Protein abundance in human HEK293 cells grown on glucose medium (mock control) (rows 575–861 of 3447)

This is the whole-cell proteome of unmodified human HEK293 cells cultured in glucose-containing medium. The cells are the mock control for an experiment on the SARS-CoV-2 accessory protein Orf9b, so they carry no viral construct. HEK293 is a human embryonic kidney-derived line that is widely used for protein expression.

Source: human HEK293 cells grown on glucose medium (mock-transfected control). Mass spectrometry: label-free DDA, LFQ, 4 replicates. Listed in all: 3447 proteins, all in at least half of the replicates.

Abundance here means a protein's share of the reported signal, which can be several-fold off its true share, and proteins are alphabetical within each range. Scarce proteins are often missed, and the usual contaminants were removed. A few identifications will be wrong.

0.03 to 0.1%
gene	description
AHSA1	Activator of 90 kDa heat shock protein ATPase homolog 1
ALDH9A1	4-trimethylaminobutyraldehyde dehydrogenase
ANP32B	Acidic leucine-rich nuclear phosphoprotein 32 family member B
ARCN1	Coatomer subunit delta
BRIX1	Ribosome biogenesis protein BRX1 homolog
CDC37	Hsp90 co-chaperone Cdc37
CDC5L	Cell division cycle 5-like protein
CHORDC1	Cysteine and histidine-rich domain-containing protein 1
COPB2	Coatomer subunit beta'
CORO1C	Coronin-1C
COX5A	Cytochrome c oxidase subunit 5A, mitochondrial
CTTN	Src substrate cortactin
CYB5R3	NADH-cytochrome b5 reductase 3
DDX18	ATP-dependent RNA helicase DDX18
DKC1	H/ACA ribonucleoprotein complex subunit DKC1
EIF3F	Eukaryotic translation initiation factor 3 subunit F
EIF3K	Eukaryotic translation initiation factor 3 subunit K
EIF5B	Eukaryotic translation initiation factor 5B
ELOC	Elongin-C
EPPK1	Epiplakin
ERH	Enhancer of rudimentary homolog
FUS	RNA-binding protein FUS
GEMIN5	Gem-associated protein 5
GNB4	Guanine nucleotide-binding protein subunit beta-4
HACD3	Very-long-chain (3R)-3-hydroxyacyl-CoA dehydratase 3
HMGA1	High mobility group protein HMG-I/HMG-Y
HMGCS1	Hydroxymethylglutaryl-CoA synthase, cytoplasmic
HNRNPUL2	Heterogeneous nuclear ribonucleoprotein U-like protein 2
IPO4	Importin-4
LMAN1	Protein ERGIC-53
LONP1	Lon protease homolog, mitochondrial
LRRC47	Leucine-rich repeat-containing protein 47
MTREX	Exosome RNA helicase MTR4
NAMPT	Nicotinamide phosphoribosyltransferase
NARS1	Asparagine--tRNA ligase, cytoplasmic
NUP155	Nuclear pore complex protein Nup155
NUP93	Nuclear pore complex protein Nup93
PDCD11	Protein RRP5 homolog
PGAM5	Serine/threonine-protein phosphatase PGAM5, mitochondrial
PSMA3	Proteasome subunit alpha type-3
PSMC3	26S proteasome regulatory subunit 6A
PSMD13	26S proteasome non-ATPase regulatory subunit 13
PSMD4	26S proteasome non-ATPase regulatory subunit 4
PSME3	Proteasome activator complex subunit 3
RAB11B	Ras-related protein Rab-11B
RCC1	Regulator of chromosome condensation
RPS29	Small ribosomal subunit protein uS14
SNRPA	U1 small nuclear ribonucleoprotein A
SON	Protein SON
SRM	Spermidine synthase
STOML2	Stomatin-like protein 2, mitochondrial
SUGT1	Protein SGT1 homolog
TCERG1	Transcription elongation regulator 1
TSFM	Elongation factor Ts, mitochondrial
UBE2I	SUMO-conjugating enzyme UBC9
UPF1	Regulator of nonsense transcripts 1
USP5	Ubiquitin carboxyl-terminal hydrolase 5
VPS35	Vacuolar protein sorting-associated protein 35
XRN2	5'-3' exoribonuclease 2

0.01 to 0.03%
gene_name	description
ABCF2	ATP-binding cassette sub-family F member 2
ACTL6A	Actin-like protein 6A
ACTR2	Actin-related protein 2
ACTR3	Actin-related protein 3
ADH5	Alcohol dehydrogenase class-3
AIMP2	Aminoacyl tRNA synthase complex-interacting multifunctional protein 2
AKAP12	A-kinase anchor protein 12
AKR1A1	Aldo-keto reductase family 1 member A1
ALDH2	Aldehyde dehydrogenase, mitochondrial
ALDH7A1	Alpha-aminoadipic semialdehyde dehydrogenase
ANXA11	Annexin A11
AP3B1	AP-3 complex subunit beta-1
AP3D1	AP-3 complex subunit delta-1
API5	Apoptosis inhibitor 5
ARPC2	Actin-related protein 2/3 complex subunit 2
ATP1B3	Sodium/potassium-transporting ATPase subunit beta-3
ATP5PD	ATP synthase peripheral stalk subunit d, mitochondrial
ATP6V1A	V-type proton ATPase catalytic subunit A
ATP6V1B2	V-type proton ATPase subunit B, brain isoform
ATXN2L	Ataxin-2-like protein
BCCIP	BRCA2 and CDKN1A-interacting protein
BLMH	Bleomycin hydrolase
BSG	Basigin
BTF3L4	Transcription factor BTF3 homolog 4
BYSL	Bystin
CBS	Cystathionine beta-synthase
CBX5	Chromobox protein homolog 5
CCDC47	PAT complex subunit CCDC47
CDC42	Cell division control protein 42 homolog
CFL2	Cofilin-2
CIAPIN1	Anamorsin
CKMT1A	Creatine kinase U-type, mitochondrial
COPG1	Coatomer subunit gamma-1
COPS4	COP9 signalosome complex subunit 4
CPNE1	Copine-1
CPNE3	Copine-3
CPSF6	Cleavage and polyadenylation specificity factor subunit 6
CSNK2A1/CSNK2A3	Casein kinase II subunit alpha
CSNK2B	Casein kinase II subunit beta
CYP51A1	Lanosterol 14-alpha demethylase
DARS2	Aspartate--tRNA ligase, mitochondrial
DBN1	Drebrin
DCTN1	Dynactin subunit 1
DCTN2	Dynactin subunit 2
DCTPP1	dCTP pyrophosphatase 1
DCXR	L-xylulose reductase
DDOST	Dolichyl-diphosphooligosaccharide--protein glycosyltransferase 48 kDa subunit
DDT/DDTL	D-dopachrome decarboxylase
DDX27	Probable ATP-dependent RNA helicase DDX27
DDX42	ATP-dependent RNA helicase DDX42
DDX54	ATP-dependent RNA helicase DDX54
DHX30	ATP-dependent RNA helicase DHX30
DNAJA2	DnaJ homolog subfamily A member 2
DNAJC8	DnaJ homolog subfamily C member 8
DNM1L	Dynamin-1-like protein
DNM2	Dynamin-2
DPYSL3	Dihydropyrimidinase-related protein 3
DSP	Desmoplakin
DUT	Deoxyuridine 5'-triphosphate nucleotidohydrolase, mitochondrial
DYNLL1	Dynein light chain 1, cytoplasmic
EBNA1BP2	Probable rRNA-processing protein EBP2
ECH1	Delta(3,5)-Delta(2,4)-dienoyl-CoA isomerase, mitochondrial
EDC4	Enhancer of mRNA-decapping protein 4
EDF1	Endothelial differentiation-related factor 1
EIF1/EIF1B	Eukaryotic translation initiation factor 1
EIF1AX/EIF1AY	Eukaryotic translation initiation factor 1A, X-chromosomal
EIF3H	Eukaryotic translation initiation factor 3 subunit H
EIF3M	Eukaryotic translation initiation factor 3 subunit M
ELAC2	Zinc phosphodiesterase ELAC protein 2
ELOB	Elongin-B
ENAH	Protein enabled homolog
ESYT1	Extended synaptotagmin-1
EXOSC10	Exosome complex component 10
FARSA	Phenylalanine--tRNA ligase alpha subunit
FARSB	Phenylalanine--tRNA ligase beta subunit
FAU	Ubiquitin-like FUBI-ribosomal protein eS30 fusion protein
FDPS	Farnesyl pyrophosphate synthase
FHL1	Four and a half LIM domains protein 1
FKBP1A	Peptidyl-prolyl cis-trans isomerase FKBP1A
FTSJ3	pre-rRNA 2'-O-ribose RNA methyltransferase FTSJ3
FUBP3	Far upstream element-binding protein 3
GFPT1	Glutamine--fructose-6-phosphate aminotransferase [isomerizing] 1
GK/GK3	Glycerol kinase
GNAS	Guanine nucleotide-binding protein G(s) subunit alpha isoforms short
GNB1	Guanine nucleotide-binding protein G(I)/G(S)/G(T) subunit beta-1
GNL3	Guanine nucleotide-binding protein-like 3
GOT1	Aspartate aminotransferase, cytoplasmic
H1-10	Histone H1.10
H2AC21	Histone H2A type 2-B
HADH	Hydroxyacyl-coenzyme A dehydrogenase, mitochondrial
HADHA	Trifunctional enzyme subunit alpha, mitochondrial
HADHB	Trifunctional enzyme subunit beta, mitochondrial
HARS1	Histidine--tRNA ligase, cytoplasmic
HDAC2	Histone deacetylase 2
HDGFL2	Hepatoma-derived growth factor-related protein 2
HEATR1	HEAT repeat-containing protein 1
HK1	Hexokinase-1
HNRNPAB	Heterogeneous nuclear ribonucleoprotein A/B
HSPA4L	Heat shock 70 kDa protein 4L
IDH3B	Isocitrate dehydrogenase [NAD] subunit beta, mitochondrial
IGF2BP3	Insulin-like growth factor 2 mRNA-binding protein 3
ISYNA1	Inositol-3-phosphate synthase 1
JPT1	Jupiter microtubule associated homolog 1
JPT2	Jupiter microtubule associated homolog 2
KPNA6	Importin subunit alpha-7
KTN1	Kinectin
LAP3	Cytosol aminopeptidase
LMAN2	Vesicular integral-membrane protein VIP36
LSM14A	Protein LSM14 homolog A
LUC7L3	Luc7-like protein 3
LYAR	Cell growth-regulating nucleolar protein
MAGOHB	Protein mago nashi homolog 2
MAP2K1	Dual specificity mitogen-activated protein kinase kinase 1
MAPK1	Mitogen-activated protein kinase 1
MARCKS	Myristoylated alanine-rich C-kinase substrate
MCMBP	Mini-chromosome maintenance complex-binding protein
MDC1	Mediator of DNA damage checkpoint protein 1
MDN1	Midasin
ME2	NAD-dependent malic enzyme, mitochondrial
MRTO4	mRNA turnover protein 4 homolog
MSH2	DNA mismatch repair protein Msh2
MSH6	DNA mismatch repair protein Msh6
MTA2	Metastasis-associated protein MTA2
MTHFD1L	Monofunctional C1-tetrahydrofolate synthase, mitochondrial
NAA10	N-alpha-acetyltransferase 10
NAA50	N-alpha-acetyltransferase 50
NAT10	RNA cytidine acetyltransferase
NCAPD2	Condensin complex subunit 1
NSF	Vesicle-fusing ATPase
NUDT21	Cleavage and polyadenylation specificity factor subunit 5
NUDT5	ADP-sugar pyrophosphatase
NUP205	Nuclear pore complex protein Nup205
NUTF2	Nuclear transport factor 2
PCMT1	Protein-L-isoaspartate(D-aspartate) O-methyltransferase
PDHA1	Pyruvate dehydrogenase E1 component subunit alpha, somatic form, mitochondrial
PDHB	Pyruvate dehydrogenase E1 component subunit beta, mitochondrial
PDLIM1	PDZ and LIM domain protein 1
PDS5A	Sister chromatid cohesion protein PDS5 homolog A
PEPD	Xaa-Pro dipeptidase
PES1	Pescadillo homolog
PITPNB	Phosphatidylinositol transfer protein beta isoform
PMPCB	Mitochondrial-processing peptidase subunit beta
POP1	Ribonucleases P/MRP protein subunit POP1
PPAT	Amidophosphoribosyltransferase
PPM1G	Protein phosphatase 1G
PRPF6	Pre-mRNA-processing factor 6
PSAP	Prosaposin
PSMA2	Proteasome subunit alpha type-2
PSMB2	Proteasome subunit beta type-2
PSMB3	Proteasome subunit beta type-3
PSMB4	Proteasome subunit beta type-4
PSMB6	Proteasome subunit beta type-6
PSMB7	Proteasome subunit beta type-7
PSMC6	26S proteasome regulatory subunit 10B
PSMD12	26S proteasome non-ATPase regulatory subunit 12
PSPC1	Paraspeckle component 1
PYCR2	Pyrroline-5-carboxylate reductase 2
PYGL	Glycogen phosphorylase, liver form
RAB5C	Ras-related protein Rab-5C
RAB6A	Ras-related protein Rab-6A
RAB7A	Ras-related protein Rab-7a
RAD50	DNA repair protein RAD50
RAP1B/RAP1BL	Ras-related protein Rap-1b
RBM28	RNA-binding protein 28
RBM3	RNA-binding protein 3
RBM39	RNA-binding protein 39
RBM8A	RNA-binding protein 8A
RCN1	Reticulocalbin-1
RDX	Radixin
RNH1	Ribonuclease inhibitor
RNPEP	Aminopeptidase B
RNPS1	RNA-binding protein with serine-rich domain 1
RPA1	Replication protein A 70 kDa DNA-binding subunit
RPA2	Replication protein A 32 kDa subunit
RTRAF	RNA transcription, translation and transport factor protein
SAR1A	Small COPII coat GTPase SAR1A
SARNP	SAP domain-containing ribonucleoprotein
SARS1	Serine--tRNA ligase, cytoplasmic
SDHB	Succinate dehydrogenase [ubiquinone] iron-sulfur subunit, mitochondrial
SEPTIN11	Septin-11
SEPTIN2	Septin-2
SEPTIN7	Septin-7
SF3A2	Splicing factor 3A subunit 2
SLC16A1	Monocarboxylate transporter 1
SLC25A1	Tricarboxylate transport protein, mitochondrial
SLC25A11	Mitochondrial 2-oxoglutarate/malate carrier protein
SLC3A2	Amino acid transporter heavy chain SLC3A2
SMARCC1	SWI/SNF complex subunit SMARCC1
SMC2	Structural maintenance of chromosomes protein 2
SMC4	Structural maintenance of chromosomes protein 4
SMU1	WD40 repeat-containing protein SMU1
SNRPA1	U2 small nuclear ribonucleoprotein A'
SNRPF	Small nuclear ribonucleoprotein F
SNX2	Sorting nexin-2
SOD2	Superoxide dismutase [Mn], mitochondrial
SRP9	Signal recognition particle 9 kDa protein
SRPK1	SRSF protein kinase 1
STAU1	Double-stranded RNA-binding protein Staufen homolog 1
SUMO2	Small ubiquitin-related modifier 2
TECR	Very-long-chain enoyl-CoA reductase
TFAM	Transcription factor A, mitochondrial
TFRC	Transferrin receptor protein 1
TIMM44	Mitochondrial import inner membrane translocase subunit TIM44
TOMM40	Mitochondrial import receptor subunit TOM40 homolog
TP53	Cellular tumor antigen p53
TPM3	Tropomyosin alpha-3 chain
TPP2	Tripeptidyl-peptidase 2
TRIP13	Pachytene checkpoint protein 2 homolog
TRMT112	Multifunctional methyltransferase subunit TRM112-like protein
TSR1	Pre-rRNA-processing protein TSR1 homolog
U2SURP	U2 snRNP-associated SURP motif-containing protein
UBAP2L	Ubiquitin-associated protein 2-like
UBE2L3/UBE2L5	Ubiquitin-conjugating enzyme E2 L3
UBE2M	NEDD8-conjugating enzyme Ubc12
UBE2V1	Ubiquitin-conjugating enzyme E2 variant 1
UHRF1	E3 ubiquitin-protein ligase UHRF1
UQCRC1	Cytochrome b-c1 complex subunit 1, mitochondrial
UQCRFS1/UQCRFS1P1	Cytochrome b-c1 complex subunit Rieske, mitochondrial
USP14	Ubiquitin carboxyl-terminal hydrolase 14
USP7	Ubiquitin carboxyl-terminal hydrolase 7
WDR1	WD repeat-containing protein 1
WDR12	Ribosome biogenesis protein WDR12
WDR36	WD repeat-containing protein 36
XPO5	Exportin-5
YBX3	Y-box-binding protein 3
YTHDF2	YTH domain-containing family protein 2
ZFR	Zinc finger RNA-binding protein
ZNF326	DBIRD complex subunit ZNF326